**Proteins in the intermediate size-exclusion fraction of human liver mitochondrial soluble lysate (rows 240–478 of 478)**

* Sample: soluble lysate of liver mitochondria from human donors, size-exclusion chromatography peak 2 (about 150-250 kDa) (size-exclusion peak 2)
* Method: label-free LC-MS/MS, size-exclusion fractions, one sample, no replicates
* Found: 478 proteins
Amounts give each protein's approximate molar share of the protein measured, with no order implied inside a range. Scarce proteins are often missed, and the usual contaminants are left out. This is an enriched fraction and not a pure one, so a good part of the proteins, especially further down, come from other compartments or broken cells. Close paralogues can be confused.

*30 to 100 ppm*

| gene name | accession | name |
| --- | --- | --- |
| ACSM2B | Q68CK6 | Acyl-coenzyme A synthetase ACSM2B, mitochondrial |
| ACSS3 | Q9H6R3 | Acyl-CoA synthetase short-chain family member 3, mitochondrial |
| ACTR3 | P61158 | Actin-related protein 3 |
| ACY1 | Q03154 | Aminoacylase-1 |
| AGXT2 | Q9BYV1 | Alanine--glyoxylate aminotransferase 2, mitochondrial |
| ALAD | P13716 | Delta-aminolevulinic acid dehydratase |
| ATIC | P31939 | Bifunctional purine biosynthesis protein ATIC |
| C8orf82 | Q6P1X6 | UPF0598 protein C8orf82 |
| CAPZB | P47756 | F-actin-capping protein subunit beta |
| CBS | P35520 | Cystathionine beta-synthase |
| CPQ | Q9Y646 | Carboxypeptidase Q |
| CS | O75390 | Citrate synthase, mitochondrial |
| DPYSL2 | Q16555 | Dihydropyrimidinase-related protein 2 |
| EEF1B2 | P24534 | Elongation factor 1-beta |
| EHHADH | Q08426 | Peroxisomal bifunctional enzyme |
| ENTPD5 | O75356 | Nucleoside diphosphate phosphatase ENTPD5 |
| ESD | P10768 | S-formylglutathione hydrolase |
| FBL | P22087 | rRNA 2'-O-methyltransferase fibrillarin |
| FGB | P02675 | Fibrinogen beta chain |
| GC | P02774 | Vitamin D-binding protein |
| GGH | Q92820 | Gamma-glutamyl hydrolase |
| GLUL | P15104 | Glutamine synthetase |
| GSTZ1 | O43708 | Maleylacetoacetate isomerase |
| HOGA1 | Q86XE5 | 4-hydroxy-2-oxoglutarate aldolase, mitochondrial |
| IDH1 | O75874 | Isocitrate dehydrogenase [NADP] cytoplasmic |
| ILF2 | Q12905 | Interleukin enhancer-binding factor 2 |
| LDHD | Q86WU2 | Probable D-lactate dehydrogenase, mitochondrial |
| LHPP | Q9H008 | Phospholysine phosphohistidine inorganic pyrophosphate phosphatase |
| LYRM7 | Q5U5X0 | Complex III assembly factor LYRM7 |
| MYL6 | P60660 | Myosin light polypeptide 6 |
| NAPRT | Q6XQN6 | Nicotinate phosphoribosyltransferase |
| NFS1 | Q9Y697 | Cysteine desulfurase |
| NOP58 | Q9Y2X3 | Nucleolar protein 58 |
| PDIA3 | P30101 | Protein disulfide-isomerase A3 |
| PHGDH | O43175 | D-3-phosphoglycerate dehydrogenase |
| PRDX5 | P30044 | Peroxiredoxin-5, mitochondrial |
| RIDA | P52758 | 2-iminobutanoate/2-iminopropanoate deaminase |
| TPM4 | P67936 | Tropomyosin alpha-4 chain |
| UGDH | O60701 | UDP-glucose 6-dehydrogenase |
| XPNPEP3 | Q9NQH7 | Xaa-Pro aminopeptidase 3 |
| YWHAZ | P63104 | 14-3-3 protein zeta/delta |

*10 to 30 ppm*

| gene | accession | protein name |
| --- | --- | --- |
| AARS1 | P49588 | Alanine--tRNA ligase, cytoplasmic |
| AARS2 | Q5JTZ9 | Alanine--tRNA ligase, mitochondrial |
| ACAD9 | Q9H845 | Complex I assembly factor ACAD9, mitochondrial |
| ACSF2 | Q96CM8 | Medium-chain acyl-CoA ligase ACSF2, mitochondrial |
| ACSL1 | P33121 | Long-chain-fatty-acid--CoA ligase 1 |
| ACSM5 | Q6NUN0 | Acyl-coenzyme A synthetase ACSM5, mitochondrial |
| ADH1A | P07327 | Alcohol dehydrogenase 1A |
| ADH1C | P00326 | Alcohol dehydrogenase 1C |
| ADH4 | P08319 | All-trans-retinol dehydrogenase [NAD(+)] ADH4 |
| AK2 | P54819 | Adenylate kinase 2, mitochondrial |
| AKR7A2 | O43488 | Aflatoxin B1 aldehyde reductase member 2 |
| ALCAM | Q13740 | CD166 antigen |
| ALDH1L1 | O75891 | Cytosolic 10-formyltetrahydrofolate dehydrogenase |
| AMACR | Q9UHK6 | Alpha-methylacyl-CoA racemase |
| AMBP | P02760 | Protein AMBP |
| ANPEP | P15144 | Aminopeptidase N |
| ANXA6 | P08133 | Annexin A6 |
| APOA1 | P02647 | Apolipoprotein A-I |
| ARG1 | P05089 | Arginase-1 |
| ARPC1B | O15143 | Actin-related protein 2/3 complex subunit 1B |
| ASAH1 | A0A1B0GTP7 | Acid ceramidase |
| C1S | P09871 | Complement C1s subcomponent |
| C3 | P01024 | Complement C3 |
| CD163 | Q86VB7 | Scavenger receptor cysteine-rich type 1 protein M130 |
| CD44 | P16070 | CD44 antigen |
| CDH1/CDH3 | P12830 | Cadherin-1 |
| CFB | P00751 | Complement factor B |
| COL18A1 | P39060 | Collagen alpha-1(XVIII) chain |
| CP | P00450 | Ceruloplasmin |
| CTNNB1 | P35222 | Catenin beta-1 |
| DLAT | P10515 | Dihydrolipoyllysine-residue acetyltransferase component of pyruvate dehydrogenase complex, mitochondrial |
| DLST | P36957 | Dihydrolipoyllysine-residue succinyltransferase component of 2-oxoglutarate dehydrogenase complex, mitochondrial |
| DSG2 | Q14126 | Desmoglein-2 |
| EEF1A1P5/EEF1A1 | Q5VTE0 | Putative elongation factor 1-alpha-like 3 |
| EEF1G | P26641 | Elongation factor 1-gamma |
| ERO1A | Q96HE7 | ERO1-like protein alpha |
| ETHE1 | O95571 | Persulfide dioxygenase ETHE1, mitochondrial |
| FAH | P16930 | Fumarylacetoacetase |
| FBN1 | P35555 | Fibrillin-1 |
| FDPS | P14324 | Farnesyl pyrophosphate synthase |
| FGG | P02679 | Fibrinogen gamma chain |
| FKBP8 | Q14318 | Peptidyl-prolyl cis-trans isomerase FKBP8 |
| FN1 | P02751 | Fibronectin |
| G3BP1 | Q13283 | Ras GTPase-activating protein-binding protein 1 |
| GATB | O75879 | Glutamyl-tRNA(Gln) amidotransferase subunit B, mitochondrial |
| GATD3 | P0DPI2 | Glutamine amidotransferase-like class 1 domain-containing protein 3, mitochondrial |
| GDA | Q9Y2T3 | Guanine deaminase |
| GLA | P06280 | Alpha-galactosidase A |
| GLB1 | P16278 | Beta-galactosidase |
| GLS | O94925 | Glutaminase kidney isoform, mitochondrial |
| GLYATL1 | Q969I3 | Glycine N-acyltransferase-like protein 1 |
| GLYR1 | Q49A26 | Cytokine-like nuclear factor N-PAC |
| GOT1 | P17174 | Aspartate aminotransferase, cytoplasmic |
| GPI | P06744 | Glucose-6-phosphate isomerase |
| GRSF1 | Q12849 | G-rich sequence factor 1 |
| GSN | P06396 | Gelsolin |
| HINT2 | Q9BX68 | Adenosine 5'-monophosphoramidase HINT2 |
| HNRNPK | P61978 | Heterogeneous nuclear ribonucleoprotein K |
| HNRNPUL2 | Q1KMD3 | Heterogeneous nuclear ribonucleoprotein U-like protein 2 |
| HPD | P32754 | 4-hydroxyphenylpyruvate dioxygenase |
| HSP90AA1 | P07900 | Heat shock protein HSP 90-alpha |
| IPO5 | O00410 | Importin-5 |
| ITGA1 | P56199 | Integrin alpha-1 |
| KARS1 | Q15046 | Lysine--tRNA ligase |
| KIAA1217 | Q5T5P2 | Sickle tail protein homolog |
| LAMTOR1 | Q6IAA8 | Ragulator complex protein LAMTOR1 |
| LAMTOR5 | O43504 | Ragulator complex protein LAMTOR5 |
| LONP1 | P36776 | Lon protease homolog, mitochondrial |
| LTF | P02788 | Lactotransferrin |
| MAT2B | Q9NZL9 | Methionine adenosyltransferase 2 subunit beta |
| MBL2 | P11226 | Mannose-binding protein C |
| MCCC1 | Q96RQ3 | Methylcrotonoyl-CoA carboxylase subunit alpha, mitochondrial |
| MTHFD1 | P11586 | C-1-tetrahydrofolate synthase, cytoplasmic |
| MUSTN1 | Q8IVN3 | Musculoskeletal embryonic nuclear protein 1 |
| NDUFA5 | Q16718 | NADH dehydrogenase [ubiquinone] 1 alpha subcomplex subunit 5 |
| NDUFV1 | P49821 | NADH dehydrogenase [ubiquinone] flavoprotein 1, mitochondrial |
| NIT2 | Q9NQR4 | Omega-amidase NIT2 |
| NUDT8 | Q8WV74 | Mitochondrial coenzyme A diphosphatase NUDT8 |
| PA2G4 | Q9UQ80 | Proliferation-associated protein 2G4 |
| PALM3 | A6NDB9 | Paralemmin-3 |
| PCBP1 | Q15365 | Poly(rC)-binding protein 1 |
| PCCA | P05165 | Propionyl-CoA carboxylase alpha chain, mitochondrial |
| PDCD6IP | Q8WUM4 | Programmed cell death 6-interacting protein |
| PKLR | P30613 | Pyruvate kinase PKLR |
| PKM | A0A804F6T5 | Pyruvate kinase |
| PNPT1 | Q8TCS8 | Polyribonucleotide nucleotidyltransferase 1, mitochondrial |
| PPL | O60437 | Periplakin |
| PRDX2 | P32119 | Peroxiredoxin-2 |
| PRDX4 | Q13162 | Peroxiredoxin-4 |
| QDPR | P09417 | Dihydropteridine reductase |
| QRSL1 | Q9H0R6 | Glutamyl-tRNA(Gln) amidotransferase subunit A, mitochondrial |
| RPSA/RPSA2 | P08865 | Small ribosomal subunit protein uS2 |
| SAA1 | P0DJI8 | Serum amyloid A-1 protein |
| SEC13 | P55735 | Protein SEC13 homolog |
| SEC23A | Q15436 | Protein transport protein Sec23A |
| STAU1 | O95793 | Double-stranded RNA-binding protein Staufen homolog 1 |
| STIP1 | P31948 | Stress-induced-phosphoprotein 1 |
| THNSL1 | Q8IYQ7 | Threonine synthase-like 1 |
| TIMM9 | Q9Y5J7 | Mitochondrial import inner membrane translocase subunit Tim9 |
| TKT | P29401 | Transketolase |
| TLN1 | Q9Y490 | Talin-1 |
| TPM2 | Q5TCU3 | Tropomyosin 2 |
| TPP1 | O14773 | Tripeptidyl-peptidase 1 |
| TXNDC5 | Q8NBS9 | Thioredoxin domain-containing protein 5 |
| TYMP | P19971 | Thymidine phosphorylase |
| UBA1 | P22314 | Ubiquitin-like modifier-activating enzyme 1 |
| USP5 | P45974 | Ubiquitin carboxyl-terminal hydrolase 5 |

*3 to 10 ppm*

| symbol | accession | name |
| --- | --- | --- |
| ABHD10 | Q9NUJ1 | Palmitoyl-protein thioesterase ABHD10, mitochondrial |
| ACAT2 | Q9BWD1 | Acetyl-CoA acetyltransferase, cytosolic |
| ACO1 | P21399 | Cytoplasmic aconitate hydratase |
| ACOT2 | P49753 | Acyl-coenzyme A thioesterase 2, mitochondrial |
| ACSF3 | Q4G176 | Malonate--CoA ligase ACSF3, mitochondrial |
| ACTC1/ACTG2/ACTA1/… | P68032 | Actin, alpha cardiac muscle 1 |
| ACTN4 | O43707 | Alpha-actinin-4 |
| ADH5 | P11766 | Alcohol dehydrogenase class-3 |
| AGRN | O00468 | Agrin |
| AKR7A3 | O95154 | Aldo-keto reductase family 7 member A3 |
| ASMTL | O95671 | Probable bifunctional dTTP/UTP pyrophosphatase/methyltransferase protein |
| CBR1 | P16152 | Carbonyl reductase [NADPH] 1 |
| CLCC1 | Q96S66 | Chloride channel CLIC-like protein 1 |
| CPOX | P36551 | Oxygen-dependent coproporphyrinogen-III oxidase, mitochondrial |
| CPT2 | P23786 | Carnitine O-palmitoyltransferase 2, mitochondrial |
| D2HGDH | Q8N465 | D-2-hydroxyglutarate dehydrogenase, mitochondrial |
| DDB1 | Q16531 | DNA damage-binding protein 1 |
| DHX9 | Q08211 | ATP-dependent RNA helicase A |
| DPP7 | Q9UHL4 | Dipeptidyl peptidase 2 |
| DPYD | Q12882 | Dihydropyrimidine dehydrogenase [NADP(+)] |
| EEF2 | P13639 | Elongation factor 2 |
| FECH | P22830 | Ferrochelatase, mitochondrial |
| FLNB | O75369 | Filamin-B |
| FTCD | O95954 | Formimidoyltransferase-cyclodeaminase |
| GANAB | Q14697 | Neutral alpha-glucosidase AB |
| GBE1 | Q04446 | 1,4-alpha-glucan-branching enzyme |
| GFM1 | Q96RP9 | Elongation factor G, mitochondrial |
| GPT | P24298 | Alanine aminotransferase 1 |
| H6PD | O95479 | GDH/6PGL endoplasmic bifunctional protein |
| HIBCH | Q6NVY1 | 3-hydroxyisobutyryl-CoA hydrolase, mitochondrial |
| HK1 | P19367 | Hexokinase-1 |
| IDH3A | P50213 | Isocitrate dehydrogenase [NAD] subunit alpha, mitochondrial |
| ILF3 | Q12906 | Interleukin enhancer-binding factor 3 |
| IQGAP2 | Q13576 | Ras GTPase-activating-like protein IQGAP2 |
| JUP | P14923 | Junction plakoglobin |
| KANK2 | Q63ZY3 | KN motif and ankyrin repeat domain-containing protein 2 |
| KYAT3 | Q6YP21 | Kynurenine--oxoglutarate transaminase 3 |
| LMNB1 | P20700 | Lamin-B1 |
| MACROH2A1 | O75367 | Core histone macro-H2A.1 |
| MAN2B1 | O00754 | Lysosomal alpha-mannosidase |
| MDH1 | P40925 | Malate dehydrogenase, cytoplasmic |
| ME1 | P48163 | NADP-dependent malic enzyme |
| MLYCD | O95822 | Malonyl-CoA decarboxylase, mitochondrial |
| MPST | P25325 | 3-mercaptopyruvate sulfurtransferase |
| MSN | P26038 | Moesin |
| NDUFAF5 | Q5TEU4 | Arginine-hydroxylase NDUFAF5, mitochondrial |
| NIPSNAP1 | Q9BPW8 | Protein NipSnap homolog 1 |
| NUP58 | Q9BVL2 | Nucleoporin p58/p45 |
| PABPC1 | P11940 | Polyadenylate-binding protein 1 |
| PAXX | Q9BUH6 | Protein PAXX |
| PCCB | P05166 | Propionyl-CoA carboxylase beta chain, mitochondrial |
| PEX19 | P40855 | Peroxisomal biogenesis factor 19 |
| PGAM1 | P18669 | Phosphoglycerate mutase 1 |
| PIPOX | Q9P0Z9 | Peroxisomal sarcosine oxidase |
| PITRM1 | Q5JRX3 | Presequence protease, mitochondrial |
| PLEC | Q15149 | Plectin |
| POR | P16435 | NADPH--cytochrome P450 reductase |
| PRDX1 | Q06830 | Peroxiredoxin-1 |
| PRDX6 | P30041 | Peroxiredoxin-6 |
| PRKAR2A | P13861 | cAMP-dependent protein kinase type II-alpha regulatory subunit |
| PSAP | P07602 | Prosaposin |
| SMARCC1 | Q92922 | SWI/SNF complex subunit SMARCC1 |
| SRCIN1 | Q9C0H9 | SRC kinase signaling inhibitor 1 |
| TF | P02787 | Serotransferrin |
| TPI1 | P60174 | Triosephosphate isomerase |
| TRAP1 | Q12931 | Heat shock protein 75 kDa, mitochondrial |
| UPB1 | Q9UBR1 | Beta-ureidopropionase |
| UPF1 | Q92900 | Regulator of nonsense transcripts 1 |
| VARS1 | P26640 | Valine--tRNA ligase |
| VTN | P04004 | Vitronectin |

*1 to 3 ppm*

| gene | accession | description |
| --- | --- | --- |
| AFDN | P55196 | Afadin |
| COL14A1 | Q05707 | Collagen alpha-1(XIV) chain |
| ETFDH | Q16134 | Electron transfer flavoprotein-ubiquinone oxidoreductase, mitochondrial |
| FASN | P49327 | Fatty acid synthase |
| FGA | P02671 | Fibrinogen alpha chain |
| HSP90AB1 | P08238 | Heat shock protein HSP 90-beta |
| HSPA4 | P34932 | Heat shock 70 kDa protein 4 |
| HSPG2 | P98160 | Basement membrane-specific heparan sulfate proteoglycan core protein |
| IMMT | Q16891 | MICOS complex subunit MIC60 |
| LTBP1 | Q14766 | Latent-transforming growth factor beta-binding protein 1 |
| NUDT6 | P53370 | Nucleoside diphosphate-linked moiety X motif 6 |
| PML | P29590 | Protein PML |
| TUFM | P49411 | Elongation factor Tu, mitochondrial |
| UFL1 | O94874 | E3 UFM1-protein ligase 1 |

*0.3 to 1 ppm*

| symbol | protein id | name |
| --- | --- | --- |
| CGNL1 | Q0VF96 | Cingulin-like protein 1 |
| DGLUCY | Q7Z3D6 | D-glutamate cyclase, mitochondrial |
| DSP | P15924 | Desmoplakin |
| PI4KA | P42356 | Phosphatidylinositol 4-kinase alpha |
| RRBP1 | Q9P2E9 | Ribosome-binding protein 1 |
| SPTBN1 | Q01082 | Spectrin beta chain, non-erythrocytic 1 |
| UTRN | P46939 | Utrophin |